## Homo sapiens Vinculin (VCL) (entries 1 to 270 of 1623)

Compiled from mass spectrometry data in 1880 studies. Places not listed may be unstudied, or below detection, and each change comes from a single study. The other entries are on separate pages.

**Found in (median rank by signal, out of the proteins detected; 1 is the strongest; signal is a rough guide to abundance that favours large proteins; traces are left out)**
- mesangial cells: #5 of 6800 (1 study)
- HFFF-TERT fibroblasts (Homo sapiens with Vaccinia virus): #6 of 6900 (2 studies, 6 to 7)
- HFFF-TERT fibroblasts: #7 of 6900 (2 studies)
- HFFF2 cells: #7 of 6700 (1 study)
- renal proximal tubular epithelial cells: #8 of 7500 (1 study)
- fibroblasts (Homo sapiens with Murine respirovirus): #8 of 7300 (1 study)
- tumor: #8 of 6200 (1 study)
- renal proximal tubular epithelial cells (Homo sapiens with BK polyomavirus): #9 of 7500 (1 study)
- MRC-5 cells (Homo sapiens with Simian adenovirus Y25 with Severe acute respiratory syndrome coronavirus 2): #9 of 5900 (1 study)
- osteoblasts: #10 of 7100 (1 study)
- synovial membrane: #13 of 7000 (1 study)
- iPSC-derived astrocytes (Homo sapiens with JC polyomavirus): #14 of 7600 (1 study)
- HFFF2 cells (Homo sapiens with Human betaherpesvirus 5): #16 of 6800 (1 study)
- giant cell tumor of bone cells: #17 of 7000 (1 study)
- blood platelets: #10 of 2600 (4 studies, 3 to 20)
- platelets: #12 of 3100 (7 studies, 5 to 160)
- HFFF-TERT fibroblasts (Homo sapiens with Human betaherpesvirus 5): #18 of 7000 (2 studies, 11 to 25)
- pancreatic neuroendocrine neoplasm: #18 of 7000 (1 study)
- ovarian clear cell carcinoma cells: #17 of 6100 (1 study)
- kidney tubular epithelial cells: #22 of 9200 (1 study)
- HaCaT cells (Homo sapiens with Human alphaherpesvirus 1): #18 of 5800 (1 study)
- HFFF-TERT fibroblasts (Homo sapiens with human cytomegalovirus): #18 of 5800 (1 study)
- WI-38 cells: #12 of 2500 (1 study)
- SNU-423 cells: #20 of 6600 (1 study)
- MDA-MB-231-LM2 cells: #19 of 5600 (1 study)
- embryoid bodies: #22 of 7200 (1 study)
- fibroblasts (Homo sapiens with human cytomegalovirus): #22 of 6600 (1 study)
- testis: #17 of 3900 (2 studies, 13 to 21)
- hTERT RPE-1 cells: #24 of 7100 (3 studies, 14 to 54)
- HK-2 cells (Homo sapiens with Severe acute respiratory syndrome coronavirus 2): #19 of 4300 (1 study)
- infrarenal aorta: #14 of 2300 (1 study)
- colon submucosa/wall: #16 of 3000 (1 study)
- osteosarcoma cells: #25 of 7100 (1 study)
- spleen: #17 of 3200 (1 study)
- BJ-5ta cells: #24 of 6400 (1 study)
- 1BR3-hTERT cells: #26 of 7400 (1 study)
- TEX cells: #25 of 6800 (1 study)
- THP-1 macrophages (Homo sapiens with Vaccinia virus): #26 of 7200 (1 study)
- 1321N1 cells: #32 of 11000 (1 study)
- astrocytes (Homo sapiens with Severe acute respiratory syndrome coronavirus 2): #23 of 5600 (1 study)
- OKF6/TERT1 cells: #20 of 4100 (1 study)
- GSC456 glioblastoma stem cells: #26 of 7000 (1 study)
- HCA2 fibroblasts: #14 of 2000 (1 study)
- SK-N-SH cells (Homo sapiens with Severe acute respiratory syndrome coronavirus 2): #23 of 4600 (1 study)
- iPSC-derived retinal pigment epithelium: #31 of 7600 (1 study)
- cancer-associated fibroblasts: #30 of 6700 (2 studies, 13 to 46)
- retinal pigment epithelium: #31 of 7100 (1 study)
- urothelial cells (Homo sapiens with BK polyomavirus): #32 of 7500 (1 study)
- CHME3 cells: #23 of 3800 (1 study)
- stem cell-derived cerebral organoids: #28 of 5600 (1 study)
- bone marrow stromal stem cells: #23 of 3700 (1 study)
- luminal progenitor cells: #29 of 5800 (1 study)
- urothelial cells: #33 of 7500 (1 study)
- cervical squamous cell carcinoma cells: #33 of 6300 (1 study)
- RPE1 cells: #23 of 3000 (6 studies, 14 to 33)
- iPSC-derived myoblasts: #32 of 5700 (1 study)
- SKOV3-IP1 cells: #34 of 6300 (1 study)
- bone marrow mesenchymal stem cells: #28 of 4000 (3 studies, 20 to 360)
- NCI-H1568 cells: #38 of 7200 (1 study)
- pleura: #34 of 5500 (1 study)
- bladder cancer cell lines: #32 of 4900 (1 study)
- A549-hACE2 cells (Homo sapiens with Severe acute respiratory syndrome coronavirus 2): #38 of 6700 (1 study)
- A549-hACE2 cells: #38 of 6700 (1 study)
- OECM-1 cells: #38 of 6700 (1 study)
- peripheral blood mononuclear cells: #36 of 5900 (5 studies, 8 to 350)
- lentoid bodies: #44 of 8700 (1 study)
- internal thoracic artery endothelial cells: #26 of 3000 (1 study)
- cancer cell lines: #40 of 6900 (2 studies, 29 to 50)
- cerebral thrombus: #11 of 530 (1 study)
- glomerulus: #20 of 1600 (6 studies, 12 to 56)
- pericytes (Homo sapiens with Human immunodeficiency virus 1 with Severe acute respiratory syndrome coronavirus 2): #39 of 6500 (1 study)
- Hs 578T cells: #36 of 5600 (2 studies, 24 to 49)
- PC-3 cells: #38 of 5800 (10 studies, middle half 24 to 65)
- LM2 cells: #43 of 7400 (1 study)
- iPSC-derived cardioids: #34 of 4600 (1 study)
- MRC-5 cells: #30 of 3500 (3 studies, 8 to 50)
- pericytes (Homo sapiens with Severe acute respiratory syndrome coronavirus 2): #41 of 6500 (1 study)
- fibroblasts (Homo sapiens with Human betaherpesvirus 5): #43 of 6900 (1 study)
- MCF7 and T47D cells: #45 of 7400 (1 study)
- kidney tubulointerstitium: #44 of 6800 (1 study)
- naive pluripotent stem cells: #35 of 4300 (1 study)
- TIG-3 cells: #44 of 6700 (1 study)
- low-grade serous ovarian carcinoma cell lines: #40 of 5500 (1 study)
- A1847 cells: #36 of 4400 (1 study)
- SNU-C5 cells (Homo sapiens with Escherichia coli): #52 of 9100 (1 study)
- trophectoderm stem cells: #30 of 3000 (1 study)
- astrocytes (Homo sapiens with Human immunodeficiency virus 1 with Severe acute respiratory syndrome coronavirus 2): #41 of 5600 (1 study)
- SNU-C5 cells: #49 of 8000 (1 study)
- OCI-Ly1 cells: #49 of 7900 (1 study)
- stem cell-derived cardiomyocyte aggregates: #36 of 4000 (1 study)
- coronary artery smooth muscle cells: #34 of 3600 (2 studies, 34 to 35)
- left atrium: #42 of 5300 (1 study)
- endometrial stromal cells: #21 of 1300 (1 study)
- AC16 cells (Homo sapiens with Severe acute respiratory syndrome coronavirus 2): #39 of 4400 (1 study)
- BT-549 cells: #46 of 5900 (4 studies, 12 to 110)
- astrocytes: #38 of 4000 (3 studies, 20 to 59)
- LS180 cells: #63 of 11000 (1 study)
- coronary artery: #18 of 880 (1 study)
- femoral artery: #37 of 3600 (1 study)
- HFF-1 cells (Homo sapiens with Human betaherpesvirus 5): #44 of 5100 (1 study)
- PC-3 and PC-3M cells: #32 of 2600 (1 study)
- umbilical artery: #14 of 500 (1 study)
- MDA-MB-468 cells: #48 of 5600 (5 studies, 30 to 110)
- right atrium: #48 of 5200 (2 studies, 34 to 63)
- skin fibroblasts: #42 of 3900 (10 studies, middle half 28 to 110)
- A549 cells (Homo sapiens with Simian adenovirus Y25 with Severe acute respiratory syndrome coronavirus 2): #54 of 6400 (1 study)
- Hs68 cells: #23 of 1200 (1 study)
- BJ fibroblasts: #34 of 2500 (1 study)
- SK-OV-3 cells: #40 of 3400 (6 studies, 16 to 100)
- meibomian gland carcinoma cells: #42 of 3800 (1 study)
- GP2d cells: #54 of 6200 (1 study)
- podocytes: #36 of 2700 (2 studies, 33 to 38)
- valve interstitial cells: #61 of 7600 (1 study)
- cartilage chondrocytes: #39 of 3100 (1 study)
- ovarian carcinoma: #47 of 4400 (1 study)
- leukocytes: #21 of 880 (1 study)
- decidua: #31 of 1900 (1 study)
- mesenchymal stem cells: #50 of 4800 (4 studies, 33 to 920)
- pancreatic cancer cell lines: #43 of 3500 (1 study)
- Tig120 fibroblasts: #43 of 3500 (1 study)
- dental pulp stem cells: #49 of 4400 (1 study)
- adipocytes: #46 of 3700 (2 studies, 32 to 59)
- urinary bladder: #42 of 3100 (2 studies, 23 to 61)
- RPTEC/TERT1 cells: #44 of 3300 (2 studies, 42 to 46)
- thyroid: #34 of 1900 (3 studies, 32 to 760)
- ChiPS4 cells: #48 of 3900 (1 study)
- iPS cells: #45 of 3400 (5 studies, 27 to 190)
- iPSC-derived neuronal cells: #68 of 7600 (1 study)
- foreskin fibroblasts: #43 of 3000 (3 studies, 20 to 52)
- SCC13 cells: #53 of 4400 (1 study)
- CD4+CCR6+ T cells: #57 of 5000 (1 study)
- U251 cells: #60 of 5400 (3 studies, 54 to 140)
- HCCLM3 cells: #63 of 5800 (1 study)
- left atrial appendage: #39 of 2200 (1 study)
- CHLA-266 cells: #44 of 2700 (1 study)
- RD cells (Homo sapiens with Enterovirus A71): #43 of 2600 (1 study)
- hepatic progenitor cells: #49 of 3400 (1 study)
- uterosacral ligament: #25 of 870 (1 study)
- placenta barrier model: #71 of 7000 (1 study)
- thoracic aorta: #70 of 6800 (1 study)
- colorectal tumor: #54 of 4000 (5 studies, 45 to 520)
- SUIT-2.028 cells: #36 of 1700 (1 study)
- pericytes: #70 of 6500 (1 study)
- white blood cells: #40 of 2100 (2 studies, 30 to 50)
- prostate: #44 of 2500 (5 studies, 21 to 480)
- SQ20B cells: #50 of 3200 (1 study)
- nasal mucosa: #44 of 2400 (2 studies, 14 to 73)
- hTERT-BJ-5ta fibroblasts: #43 of 2300 (1 study)
- Patu-T cells: #47 of 2800 (1 study)
- metastatic tumor: #41 of 2100 (1 study)
- carotid artery: #32 of 1200 (2 studies, 28 to 35)
- synovial fibroblasts: #42 of 2200 (3 studies, 22 to 140)
- pancreatic tumor: #64 of 5100 (4 studies, 36 to 87)
- pancreatic β-like cell spheroids: #44 of 2400 (1 study)
- cultured breast cell line: #76 of 6900 (1 study)
- iris: #48 of 2800 (1 study)
- occipital artery: #60 of 4200 (1 study)
- RC-K8 cells: #82 of 7800 (1 study)
- 3D bone model: #54 of 3300 (1 study)
- dermal lymphatic endothelial cells: #64 of 4600 (1 study)
- glomeruli: #27 of 790 (5 studies, 15 to 85)
- SGBS preadipocytes: #49 of 2600 (1 study)
- Panc 10.05 cells: #71 of 5500 (1 study)
- alveoli: #36 of 1400 (1 study)
- ARPE-19 cells: #78 of 6600 (2 studies, 33 to 120)
- uterine fluid: #48 of 2400 (1 study)
- tubulointerstitium: #35 of 1300 (1 study)
- proximal tubular epithelial cells: #78 of 6400 (1 study)
- SW1990 cells: #82 of 7000 (1 study)
- ABC-1 cells: #57 of 3300 (1 study)
- heart left ventricle: #55 of 3100 (5 studies, 20 to 180)
- SUIT-2 cells: #48 of 2300 (2 studies, 46 to 49)
- epithelium overlying fibroblastic foci: #51 of 2500 (1 study)
- PSN1 cells: #96 of 8900 (1 study)
- DKFZ-BT40 cells: #77 of 5600 (1 study)
- myoblasts: #53 of 2700 (2 studies, 41 to 65)
- induced pluripotent stem cells: #86 of 7000 (20 studies, middle half 39 to 170)
- A-498 cells: #76 of 5300 (2 studies, 31 to 120)
- H9 embryonic stem cells: #71 of 4600 (1 study)
- visceral adipose tissue: #50 of 2300 (3 studies, 46 to 64)
- myoblasts (Homo sapiens with Zika virus): #61 of 3300 (1 study)
- colon mucosa: #66 of 3700 (4 studies, 38 to 82)
- hepatocyte-like cells: #62 of 3300 (1 study)
- NCI-H1650 cells: #63 of 3300 (1 study)
- HEK293T cells (Homo sapiens with Severe acute respiratory syndrome coronavirus 2): #79 of 5200 (1 study)
- pancreatic tumor stroma: #48 of 1900 (1 study)
- Caco-2 cells (Homo sapiens with Severe acute respiratory syndrome coronavirus 2): #79 of 5100 (4 studies, 57 to 280)
- appendix: #50 of 2000 (1 study)
- pancreatic duct-like organoids: #80 of 5200 (2 studies, 54 to 110)
- C-28/I2 cells: #69 of 3800 (1 study)
- oral squamous cell carcinoma tissue: #46 of 1700 (1 study)
- A549 cells (Homo sapiens with Human adenovirus C serotype 5): #84 of 5600 (1 study)
- thrombus: #48 of 1800 (2 studies, 20 to 76)
- lymph node perfusate: #44 of 1500 (1 study)
- 293T cells (Homo sapiens with Severe acute respiratory syndrome coronavirus 2): #100 of 7600 (1 study)
- brown adipocytes: #64 of 3100 (1 study)
- carotid atherosclerotic plaque: #64 of 3000 (2 studies, 13 to 120)
- urothelial tumor cells: #71 of 3700 (1 study)
- HFF cells infected with parasites (Toxoplasma gondii with Homo sapiens): #74 of 4000 (1 study)
- PANC-1 cells: #72 of 3800 (10 studies, middle half 58 to 100)
- paraganglioma: #69 of 3500 (1 study)
- bone marrow mesenchymal stromal cells: #82 of 4800 (2 studies, 19 to 140)
- endothelial cells: #62 of 2700 (2 studies, 41 to 83)
- iPSC-derived endothelial cells: #99 of 6700 (1 study)
- bronchial epithelial cells (Homo sapiens with Severe acute respiratory syndrome coronavirus 2): #89 of 5400 (1 study)
- A549 cells (Homo sapiens with Severe acute respiratory syndrome coronavirus 2): #78 of 4100 (4 studies, 35 to 300)
- LS1034 cells: #110 of 7900 (1 study)
- SW1710 cells: #62 of 2500 (1 study)
- ME-1 cells: #94 of 5800 (1 study)
- tumor pericytes: #94 of 5600 (1 study)
- colon: #66 of 2700 (11 studies, middle half 32 to 150)
- embryonic stem cells: #110 of 7100 (6 studies, 12 to 730)
- HFF-1 cells (Homo sapiens with Monkeypox virus): #70 of 3000 (1 study)
- A2780 cells: #100 of 6100 (4 studies, 11 to 260)
- MFM223 and MDA-MB-231 cells: #110 of 6900 (1 study)
- sweat: #39 of 920 (2 studies, 37 to 41)
- WPMY-1 cells: #72 of 3100 (1 study)
- bronchial epithelial cells (Homo sapiens with Severe acute respiratory syndrome-related coronavirus): #96 of 5400 (1 study)
- UM-UC-3 cells: #84 of 4100 (2 studies, 78 to 90)
- A549 cells (Homo sapiens with Influenza B virus): #96 of 5300 (1 study)
- bone marrow stromal cells: #70 of 2800 (2 studies, 23 to 120)
- neuroepithelial stem cells: #75 of 3200 (1 study)
- BT12 cells: #64 of 2400 (1 study)
- gastric tumor stroma: #52 of 1500 (1 study)
- HFF-1 cells: #90 of 4700 (4 studies, 25 to 160)
- placental villi (Homo sapiens with Zika virus): #75 of 3200 (1 study)
- ovarian tumor: #110 of 7300 (3 studies, 45 to 290)
- SCC61 cells: #78 of 3300 (1 study)
- iPSC-derived astrocytes: #110 of 6800 (4 studies, 66 to 320)
- A673 cells: #110 of 5900 (2 studies, 83 to 130)
- hepatic stellate cells: #110 of 6400 (1 study)
- A431/CCKBR cells: #82 of 3500 (1 study)
- fibroblasts: #100 of 5700 (6 studies, 8 to 280)
- neutrophils: #75 of 2900 (5 studies, 26 to 200)
- cardiac fibroblasts: #79 of 3200 (2 studies, 46 to 110)
- PL-21 cells: #110 of 5700 (1 study)
- GAMG cells: #120 of 7000 (2 studies, 72 to 160)
- MIA PaCa-2 cells: #100 of 5100 (13 studies, middle half 55 to 200)
- Ewing sarcoma xenograft tumors (Homo sapiens with Mus musculus): #110 of 5600 (1 study)
- SUM159PT cells: #110 of 5600 (6 studies, 21 to 520)
- skin mast cells: #77 of 2900 (1 study)
- AsPC-1 cells: #90 of 4000 (3 studies, 48 to 90)
- MEL202 R625G-DEG cells: #130 of 7900 (1 study)
- adipose tissue mast cells: #78 of 3000 (1 study)
- kidney cortex: #80 of 3100 (3 studies, 72 to 290)
- dermal fibroblasts: #110 of 5300 (10 studies, middle half 53 to 170)
- RD cells: #130 of 7700 (2 studies, 75 to 180)
- fibroblastic foci: #65 of 2000 (2 studies, 19 to 110)
- skeletal muscle myotubes: #86 of 3400 (2 studies, 48 to 120)
- Ishikawa cells: #110 of 5400 (2 studies, 76 to 140)
- JSQ-3 cells: #85 of 3300 (1 study)
- brain microvascular endothelial cells: #100 of 4900 (5 studies, 72 to 290)
- ileum: #89 of 3500 (1 study)
- pancreatic stellate cells: #77 of 2600 (2 studies, 34 to 120)
- ACHN cells: #88 of 3400 (1 study)
- mammary epithelial and breast cancer cell lines: #99 of 4300 (1 study)
- pancreatic stroma: #68 of 2000 (1 study)
- intestinal epithelial cell monolayers: #110 of 5500 (1 study)
- KGN cells: #98 of 4100 (3 studies, 17 to 110)
- cytotrophoblast progenitor cells: #83 of 2900 (1 study)
- pancreatic tumor epithelium: #87 of 3200 (1 study)
- iPSC-derived cardiac cells: #130 of 6800 (1 study)
- placental villi: #89 of 3200 (1 study)
- LX-2 cells: #130 of 7300 (2 studies, 110 to 160)
- HPAC cells: #77 of 2400 (3 studies, 70 to 110)
- temporal artery: #100 of 4200 (1 study)
- HUVEC-CS cells: #120 of 5900 (1 study)
- exocrine pancreas parenchyma: #79 of 2500 (1 study)
- low-density neutrophils: #91 of 3200 (1 study)
- mural thrombus: #67 of 1700 (1 study)